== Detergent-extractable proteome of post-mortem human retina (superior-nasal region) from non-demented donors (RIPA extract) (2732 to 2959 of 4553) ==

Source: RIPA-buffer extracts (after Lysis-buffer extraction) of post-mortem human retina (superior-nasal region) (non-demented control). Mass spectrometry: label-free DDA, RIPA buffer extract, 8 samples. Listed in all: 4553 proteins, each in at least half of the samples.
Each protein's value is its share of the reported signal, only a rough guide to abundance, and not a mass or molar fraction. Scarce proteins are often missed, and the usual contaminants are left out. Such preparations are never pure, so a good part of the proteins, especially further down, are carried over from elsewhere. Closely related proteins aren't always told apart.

2732. NAGA Alpha-N-acetylgalactosaminidase	14 ppm, known location: lysosome
2733. THUMPD1 THUMP domain-containing protein 1	14 ppm
2734. PCDH9 Protocadherin-9	14 ppm, known location: cell membrane
2735. SLC35F6 Solute carrier family 35 member F6	14 ppm, known location: mitochondrion and lysosome
2736. PHC2 Polyhomeotic-like protein 2	14 ppm, known location: nucleus
2737. BSDC1 BSD domain-containing protein 1	14 ppm
2738. AIP AH receptor-interacting protein	14 ppm, known location: cytoplasm
2739. PAK1 Serine/threonine-protein kinase PAK 1	14 ppm, known location: cytoplasm and cell junction
2740. TCEAL3 Transcription elongation factor A protein-like 3	14 ppm, known location: nucleus
2741. MADD MAP kinase-activating death domain protein	14 ppm, known location: cell membrane and cytoplasm
2742. ATG9A Autophagy-related protein 9A	14 ppm, known location: preautophagosomal structure membrane and cytoplasmic vesicle
2743. GMDS GDP-mannose 4,6 dehydratase	14 ppm
2744. MCUR1 Mitochondrial calcium uniporter regulator 1	14 ppm, known location: mitochondrion
2745. SRM Spermidine synthase	14 ppm
2746. WBP11 WW domain-binding protein 11	14 ppm, known location: nucleus and cytoplasm
2747. NID2 Nidogen-2	14 ppm, known location: secreted and extracellular space
2748. TRAPPC4 Trafficking protein particle complex subunit 4	14 ppm, known location: postsynaptic cell membrane and Golgi
2749. SEZ6L Seizure 6-like protein	14 ppm, known location: endoplasmic reticulum
2750. JPT1 Jupiter microtubule associated homolog 1	14 ppm, known location: nucleus and cytoplasm
2751. SCN7A Sodium channel protein type 7 subunit alpha	14 ppm, known location: cell membrane
2752. AGO1 Protein argonaute-1	14 ppm, known location: cytoplasm and p-body
2753. GJA1 Gap junction alpha-1 protein	14 ppm, known location: cell membrane and cell junction
2754. LYPLA2 Acyl-protein thioesterase 2	14 ppm, known location: cytoplasm
2755. RGS17 Regulator of G-protein signaling 17	14 ppm, known location: membrane and synapse
2756. PPP1CA Serine/threonine-protein phosphatase PP1-alpha catalytic subunit	14 ppm, known location: cytoplasm and nucleus
2757. SCAI Protein SCAI	14 ppm, known location: membrane and nucleus
2758. DCTN5 Dynactin subunit 5	14 ppm, known location: cytoplasm and cytoskeleton
2759. PLSCR4 Phospholipid scramblase 4	14 ppm, known location: cell membrane and nucleus
2760. MAP7D1 MAP7 domain-containing protein 1	14 ppm, known location: cytoplasm and cytoskeleton
2761. MTA2 Metastasis-associated protein MTA2	14 ppm, known location: nucleus
2762. CTNND2 Catenin delta-2	14 ppm, known location: nucleus and cell junction
2763. PDS5B Sister chromatid cohesion protein PDS5 homolog B	14 ppm, known location: nucleus
2764. MEGF8 Multiple epidermal growth factor-like domains protein 8	14 ppm, known location: membrane
2765. RENBP N-acylglucosamine 2-epimerase	13 ppm
2766. STX16 Syntaxin-16	13 ppm, known location: Golgi and cytoplasm
2767. PGLYRP2 N-acetylmuramoyl-L-alanine amidase	13 ppm, known location: secreted and membrane
2768. ACOT9 Acyl-coenzyme A thioesterase 9, mitochondrial	13 ppm, known location: mitochondrion
2769. PRDX4 Peroxiredoxin-4	13 ppm, known location: cytoplasm and endoplasmic reticulum
2770. EHD3 EH domain-containing protein 3	13 ppm, known location: recycling endosome membrane and cell membrane
2771. HM13 Signal peptide peptidase	13 ppm, known location: endoplasmic reticulum and membrane
2772. SRGAP3 SLIT-ROBO Rho GTPase-activating protein 3	13 ppm
2773. RAP2C Ras-related protein Rap-2c	13 ppm, known location: cytoplasm and recycling endosome membrane
2774. PLEKHA7 Pleckstrin homology domain-containing family A member 7	13 ppm, known location: cell junction and adherens junction
2775. TMEM237 Transmembrane protein 237	13 ppm, known location: membrane and cell projection
2776. HYCC2 Hyccin 2	13 ppm, known location: cytoplasm and cytosol
2777. XPO7 Exportin-7	13 ppm, known location: cytoplasm and nucleus
2778. TMF1 TATA element modulatory factor	13 ppm, known location: cytoplasm and nucleus
2779. RPL8 Large ribosomal subunit protein uL2	13 ppm, known location: cytoplasm
2780. LAMTOR2 Ragulator complex protein LAMTOR2	13 ppm, known location: late endosome membrane and lysosome
2781. CRX Cone-rod homeobox protein	13 ppm, known location: nucleus
2782. POLR2I DNA-directed RNA polymerase II subunit RPB9	13 ppm, known location: nucleus and nucleolus
2783. SEPTIN10 Septin-10	13 ppm, known location: cytoplasm and cytoskeleton
2784. PLSCR1 Phospholipid scramblase 1	13 ppm, known location: cell membrane and nucleus
2785. LGSN Lengsin	13 ppm
2786. TMEM33 Transmembrane protein 33	13 ppm, known location: endoplasmic reticulum and melanosome
2787. LMCD1 LIM and cysteine-rich domains protein 1	13 ppm, known location: cytoplasm and nucleus
2788. FAM8A1 Protein FAM8A1	13 ppm, known location: membrane
2789. PLPPR4 Phospholipid phosphatase-related protein type 4	13 ppm, known location: postsynaptic density membrane
2790. SF3B5 Splicing factor 3B subunit 5	13 ppm, known location: nucleus
2791. TMEM192 Transmembrane protein 192	13 ppm, known location: lysosome and late endosome
2792. HDAC6 Protein deacetylase HDAC6	13 ppm, known location: cytoplasm and cytoskeleton
2793. SDCBP Syntenin-1	13 ppm, known location: cell junction and focal adhesion
2794. SH3BGRL2 SH3 domain-binding glutamic acid-rich-like protein 2	13 ppm, known location: nucleus
2795. MTRES1 Mitochondrial transcription rescue factor 1	13 ppm, known location: mitochondrion
2796. ROCK2 Rho-associated protein kinase 2	13 ppm, known location: cytoplasm and cell membrane
2797. KCNAB2 Voltage-gated potassium channel subunit beta-2	13 ppm, known location: cytoplasm and membrane
2798. ARHGEF7 Rho guanine nucleotide exchange factor 7	13 ppm, known location: cell junction and focal adhesion
2799. AMACR Alpha-methylacyl-CoA racemase	13 ppm, known location: peroxisome and mitochondrion
2800. STRN3 Striatin-3	13 ppm, known location: cytoplasm and membrane
2801. SLC5A5 Sodium/iodide cotransporter	13 ppm, known location: cell membrane and cytoplasm
2802. ERI3 ERI1 exoribonuclease 3	13 ppm
2803. PIP4P2 Type 2 phosphatidylinositol 4,5-bisphosphate 4-phosphatase	13 ppm, known location: late endosome membrane and lysosome
2804. NUP62 Nuclear pore glycoprotein p62	13 ppm, known location: nucleus and nuclear pore complex
2805. SPTB Spectrin beta chain, erythrocytic	13 ppm, known location: cytoplasm and cytoskeleton
2806. ALG2 Alpha-1,3/1,6-mannosyltransferase ALG2	13 ppm, known location: endoplasmic reticulum
2807. IFT27 Intraflagellar transport protein 27 homolog	13 ppm, known location: cell projection and cilium
2808. TWF1 Twinfilin-1	13 ppm, known location: cytoplasm and cytoskeleton
2809. BNIP3L BCL2/adenovirus E1B 19 kDa protein-interacting protein 3-like	13 ppm, known location: nucleus and endoplasmic reticulum
2810. MYADM Myeloid-associated differentiation marker	13 ppm, known location: membrane
2811. FNTA Protein farnesyltransferase/geranylgeranyltransferase type-1 subunit alpha	13 ppm
2812. HOPX Homeodomain-only protein	13 ppm, known location: nucleus and cytoplasm
2813. MYLK Myosin light chain kinase, smooth muscle	13 ppm, known location: cytoplasm and cell projection
2814. TMEM201 Transmembrane protein 201	13 ppm, known location: nucleus and cytoplasm
2815. AOC2 Amine oxidase [copper-containing] 2	13 ppm, known location: cell membrane and cytoplasm
2816. NBEA Neurobeachin	13 ppm, known location: cytoplasm and membrane
2817. RAB3C Ras-related protein Rab-3C	13 ppm, known location: cell membrane
2818. LMF2 Lipase maturation factor 2	13 ppm, known location: endoplasmic reticulum
2819. CACYBP Calcyclin-binding protein	12 ppm, known location: nucleus and cytoplasm
2820. CARS1 Cysteine--tRNA ligase, cytoplasmic	12 ppm, known location: cytoplasm
2821. COASY Bifunctional coenzyme A synthase	12 ppm, known location: cytoplasm and mitochondrion
2822. COMMD9 COMM domain-containing protein 9	12 ppm, known location: nucleus and cytoplasmic vesicle
2823. ESYT1 Extended synaptotagmin-1	12 ppm, known location: endoplasmic reticulum and cell membrane
2824. CC2D1B Coiled-coil and C2 domain-containing protein 1B	12 ppm, known location: nucleus
2825. PLXDC1 Plexin domain-containing protein 1	12 ppm, known location: secreted and cell membrane
2826. ACSF3 Malonate--CoA ligase ACSF3, mitochondrial	12 ppm, known location: mitochondrion
2827. GPATCH11 G patch domain-containing protein 11	12 ppm, known location: chromosome and centromere
2828. ISOC2 Isochorismatase domain-containing protein 2	12 ppm, known location: cytoplasm and nucleus
2829. PNPLA4 Patatin-like phospholipase domain-containing protein 4	12 ppm, known location: mitochondrion
2830. RMND1 Required for meiotic nuclear division protein 1 homolog	12 ppm, known location: mitochondrion
2831. ACAA1 3-ketoacyl-CoA thiolase, peroxisomal	12 ppm, known location: peroxisome
2832. MYO1B Unconventional myosin-Ib	12 ppm
2833. SLC24A2 Sodium/potassium/calcium exchanger 2	12 ppm, known location: cell membrane
2834. MSRA Mitochondrial peptide methionine sulfoxide reductase	12 ppm, known location: mitochondrion and cytoplasm
2835. WASH2P WAS protein family homolog 2	12 ppm, known location: early endosome membrane and recycling endosome membrane
2836. RABL6 Rab-like protein 6	12 ppm, known location: cytoplasm and nucleus
2837. CHD4 Chromodomain-helicase-DNA-binding protein 4	12 ppm, known location: nucleus and cytoplasm
2838. PLEKHB1 Pleckstrin homology domain-containing family B member 1	12 ppm, known location: membrane and cytoplasm
2839. NUDCD1 NudC domain-containing protein 1	12 ppm, known location: cytoplasm and nucleus
2840. CTSZ Cathepsin Z	12 ppm, known location: lysosome
2841. C6orf136 Uncharacterized protein C6orf136	12 ppm
2842. NDP Norrin	12 ppm, known location: secreted
2843. CC2D1A Coiled-coil and C2 domain-containing protein 1A	12 ppm, known location: cytoplasm and nucleus
2844. TWF2 Twinfilin-2	12 ppm, known location: cytoplasm and cytoskeleton
2845. EPHA4 Ephrin type-A receptor 4	12 ppm, known location: cell membrane and cell projection
2846. IRGQ Immunity-related GTPase family Q protein	12 ppm, known location: lysosome and cytoplasmic vesicle
2847. DHRS3 Short-chain dehydrogenase/reductase 3	12 ppm, known location: membrane
2848. LPGAT1 Acyl-CoA:lysophosphatidylglycerol acyltransferase 1	12 ppm, known location: endoplasmic reticulum
2849. GMPPA Mannose-1-phosphate guanylyltransferase regulatory subunit alpha	12 ppm, known location: cytoplasm
2850. PODXL2 Podocalyxin-like protein 2	12 ppm, known location: membrane
2851. SPART Spartin	12 ppm, known location: cytoplasm and midbody
2852. SNRNP40 U5 small nuclear ribonucleoprotein 40 kDa protein	12 ppm, known location: nucleus
2853. FAM171A2 Protein FAM171A2	12 ppm, known location: membrane
2854. UBE2O (E3-independent) E2 ubiquitin-conjugating enzyme	12 ppm, known location: cytoplasm and nucleus
2855. GSTM5 Glutathione S-transferase Mu 5	12 ppm, known location: cytoplasm
2856. WIPF1 WAS/WASL-interacting protein family member 1	12 ppm, known location: cytoplasmic vesicle and cytoplasm
2857. ATP2C1 Calcium-transporting ATPase type 2C member 1	12 ppm, known location: Golgi
2858. RPS23 Small ribosomal subunit protein uS12	12 ppm, known location: cytoplasm and cytosol
2859. TMCO1 Calcium load-activated calcium channel	12 ppm, known location: endoplasmic reticulum and Golgi
2860. ALDH1A3 Retinaldehyde dehydrogenase 3	12 ppm, known location: cytoplasm
2861. CYP27A1 Sterol 26-hydroxylase, mitochondrial	12 ppm, known location: mitochondrion
2862. TRMT6 tRNA (adenine(58)-N(1))-methyltransferase non-catalytic subunit TRM6	12 ppm, known location: nucleus
2863. AP1G1 AP-1 complex subunit gamma-1	12 ppm, known location: Golgi and cytoplasmic vesicle
2864. USP47 Ubiquitin carboxyl-terminal hydrolase 47	12 ppm, known location: cytoplasm
2865. NUDT16 U8 snoRNA-decapping enzyme	12 ppm, known location: nucleus and nucleoplasm
2866. PTTG1IP Pituitary tumor-transforming gene 1 protein-interacting protein	12 ppm, known location: membrane and cytoplasm
2867. PLCB1 1-phosphatidylinositol 4,5-bisphosphate phosphodiesterase beta-1	12 ppm, known location: nucleus and cytoplasm
2868. CORO1A Coronin-1A	12 ppm, known location: cytoplasm and cytoskeleton
2869. ECSIT Evolutionarily conserved signaling intermediate in Toll pathway, mitochondrial	12 ppm, known location: cytoplasm and nucleus
2870. UBLCP1 Ubiquitin-like domain-containing CTD phosphatase 1	12 ppm, known location: nucleus
2871. MRC2 C-type mannose receptor 2	12 ppm, known location: membrane
2872. ABRAXAS2 BRISC complex subunit Abraxas 2	12 ppm, known location: cytoplasm and nucleus
2873. FGF1 Fibroblast growth factor 1	12 ppm, known location: secreted and cytoplasm
2874. GALT Galactose-1-phosphate uridylyltransferase	12 ppm
2875. MAGI2 Membrane-associated guanylate kinase, WW and PDZ domain-containing protein 2	12 ppm, known location: cytoplasm and late endosome
2876. MPZL1 Myelin protein zero-like protein 1	12 ppm, known location: membrane
2877. GSTM4 Glutathione S-transferase Mu 4	12 ppm, known location: cytoplasm
2878. REEP1 Receptor expression-enhancing protein 1	12 ppm, known location: membrane and mitochondrion
2879. TUBAL3 Tubulin alpha chain-like 3	12 ppm, known location: cytoplasm and cytoskeleton
2880. SLC25A46 Mitochondrial outer membrane protein SLC25A46	12 ppm, known location: mitochondrion
2881. ZC3H18 Zinc finger CCCH domain-containing protein 18	12 ppm, known location: nucleus
2882. PBLD Phenazine biosynthesis-like domain-containing protein	12 ppm
2883. GAD1 Glutamate decarboxylase 1	12 ppm
2884. MT1G Metallothionein-1G	12 ppm
2885. RP2 Protein XRP2	12 ppm, known location: cell membrane and cell projection
2886. SEC11C Signal peptidase complex catalytic subunit SEC11C	12 ppm, known location: endoplasmic reticulum
2887. EMC4 ER membrane protein complex subunit 4	12 ppm, known location: endoplasmic reticulum
2888. FUBP3 Far upstream element-binding protein 3	12 ppm, known location: nucleus
2889. LAMTOR3 Ragulator complex protein LAMTOR3	12 ppm, known location: late endosome membrane
2890. OSBP Oxysterol-binding protein 1	12 ppm, known location: cytoplasm and cytosol
2891. PLS1 Plastin-1	12 ppm, known location: cytoplasm and cell projection
2892. YBX3 Y-box-binding protein 3	12 ppm, known location: cytoplasm and nucleus
2893. MMP24OS Protein MMP24OS	12 ppm
2894. RBM25 RNA-binding protein 25	12 ppm, known location: nucleus and cytoplasm
2895. EVL Ena/VASP-like protein	12 ppm, known location: cytoplasm and cytoskeleton
2896. CAMK4 Calcium/calmodulin-dependent protein kinase type IV	11 ppm, known location: cytoplasm and nucleus
2897. CSNK1A1 Casein kinase I isoform alpha	11 ppm, known location: cytoplasm and cytoskeleton
2898. BLOC1S2 Biogenesis of lysosome-related organelles complex 1 subunit 2	11 ppm, known location: cytoplasm and cytoskeleton
2899. CDKN2AIP CDKN2A-interacting protein	11 ppm, known location: nucleus and nucleoplasm
2900. TPMT Thiopurine S-methyltransferase	11 ppm, known location: cytoplasm
2901. RRAGC Ras-related GTP-binding protein C	11 ppm, known location: cytoplasm and nucleus
2902. SAP18 Histone deacetylase complex subunit SAP18	11 ppm, known location: nucleus and cytoplasm
2903. ENY2 Transcription and mRNA export factor ENY2	11 ppm, known location: nucleus and nucleoplasm
2904. ATAD3A ATPase family AAA domain-containing protein 3A	11 ppm, known location: mitochondrion
2905. CD276 CD276 antigen	11 ppm, known location: membrane
2906. GRSF1 G-rich sequence factor 1	11 ppm, known location: mitochondrion and cytoplasm
2907. CAMK2A Calcium/calmodulin-dependent protein kinase type II subunit alpha	11 ppm, known location: synapse and postsynaptic density
2908. MIX23 Protein MIX23	11 ppm
2909. CRP C-reactive protein	11 ppm, known location: secreted
2910. NOVA2 RNA-binding protein Nova-2	11 ppm, known location: nucleus
2911. MECR Enoyl-[acyl-carrier-protein] reductase, mitochondrial	11 ppm, known location: mitochondrion and cytoplasm
2912. ANO10 Anoctamin-10	11 ppm, known location: cell membrane
2913. GALNT1 Polypeptide N-acetylgalactosaminyltransferase 1	11 ppm, known location: Golgi and secreted
2914. NOMO2 BOS complex subunit NOMO2	11 ppm, known location: endoplasmic reticulum
2915. COPZ1 Coatomer subunit zeta-1	11 ppm, known location: cytoplasm and Golgi
2916. RRAS2 Ras-related protein R-Ras2	11 ppm, known location: cell membrane and Golgi
2917. RABEPK Rab9 effector protein with kelch motifs	11 ppm, known location: cytoplasm and endosome membrane
2918. EIF3L Eukaryotic translation initiation factor 3 subunit L	11 ppm, known location: cytoplasm
2919. BORCS6 BLOC-1-related complex subunit 6	11 ppm, known location: lysosome
2920. ACBD3 Golgi resident protein GCP60	11 ppm, known location: Golgi and mitochondrion
2921. MYL9 Myosin regulatory light polypeptide 9	11 ppm, known location: cytoplasm and cytoskeleton
2922. C2orf49 Ashwin	11 ppm, known location: nucleus
2923. THYN1 Thymocyte nuclear protein 1	11 ppm, known location: nucleus
2924. H2AC20 Histone H2A type 2-C	11 ppm, known location: nucleus and chromosome
2925. SLC6A17 Sodium-dependent neutral amino acid transporter SLC6A17	11 ppm, known location: cytoplasmic vesicle and secretory vesicle
2926. WIPI2 WD repeat domain phosphoinositide-interacting protein 2	11 ppm, known location: preautophagosomal structure membrane
2927. IARS1 Isoleucine--tRNA ligase, cytoplasmic	11 ppm, known location: cytoplasm and cytosol
2928. AIG1 Androgen-induced gene 1 protein	11 ppm, known location: cell membrane
2929. RPL28 Large ribosomal subunit protein eL28	11 ppm, known location: cytoplasm
2930. HHATL Protein-cysteine N-palmitoyltransferase HHAT-like protein	11 ppm, known location: endoplasmic reticulum
2931. C7 Complement component C7	11 ppm, known location: secreted and target cell membrane
2932. LPP Lipoma-preferred partner	11 ppm, known location: nucleus and cytoplasm
2933. CHORDC1 Cysteine and histidine-rich domain-containing protein 1	11 ppm
2934. SLC12A7 Solute carrier family 12 member 7	11 ppm, known location: cell membrane
2935. HOMER3 Homer protein homolog 3	11 ppm, known location: cytoplasm and postsynaptic density
2936. ADAM22 Disintegrin and metalloproteinase domain-containing protein 22	11 ppm, known location: cell membrane and cell projection
2937. OSCP1 Protein OSCP1	11 ppm, known location: basal cell membrane
2938. SAR1A Small COPII coat GTPase SAR1A	11 ppm, known location: endoplasmic reticulum and Golgi
2939. LSM1 U6 snRNA-associated Sm-like protein LSm1	11 ppm, known location: cytoplasm and p-body
2940. RPL24 Large ribosomal subunit protein eL24	11 ppm, known location: cytoplasm
2941. GGACT Gamma-glutamylaminecyclotransferase	11 ppm
2942. NUDT4 Diphosphoinositol polyphosphate phosphohydrolase 2	11 ppm, known location: cytoplasm
2943. DDX6 Probable ATP-dependent RNA helicase DDX6	11 ppm, known location: cytoplasm and p-body
2944. GXYLT1 Glucoside xylosyltransferase 1	11 ppm, known location: membrane
2945. SIAE Sialate O-acetylesterase	11 ppm, known location: lysosome and cytoplasm
2946. PRKACB cAMP-dependent protein kinase catalytic subunit beta	11 ppm, known location: cytoplasm and cell membrane
2947. CRB1 Protein crumbs homolog 1	11 ppm, known location: apical cell membrane and secreted
2948. MDGA2 MAM domain-containing glycosylphosphatidylinositol anchor protein 2	11 ppm, known location: cell membrane
2949. COA1 Cytochrome c oxidase assembly factor 1 homolog	11 ppm, known location: mitochondrion
2950. EIF2S3 Eukaryotic translation initiation factor 2 subunit 3	11 ppm, known location: cytoplasm and cytosol
2951. RPL22 Large ribosomal subunit protein eL22	11 ppm, known location: cytoplasm
2952. CRYGD Gamma-crystallin D	11 ppm
2953. HTRA1 Serine protease HTRA1	11 ppm, known location: cell membrane and secreted
2954. PLSCR3 Phospholipid scramblase 3	11 ppm, known location: mitochondrion and nucleus
2955. KLC2 Kinesin light chain 2	11 ppm, known location: cytoplasm and cytoskeleton
2956. WDR7 WD repeat-containing protein 7	11 ppm
2957. KIF1A Kinesin-like protein KIF1A	11 ppm, known location: cytoplasm and cytoskeleton
2958. CLCN4 H(+)/Cl(-) exchange transporter 4	11 ppm, known location: early endosome membrane and late endosome membrane
2959. ERC1 ELKS/Rab6-interacting/CAST family member 1	11 ppm, known location: cytoplasm and cytoskeleton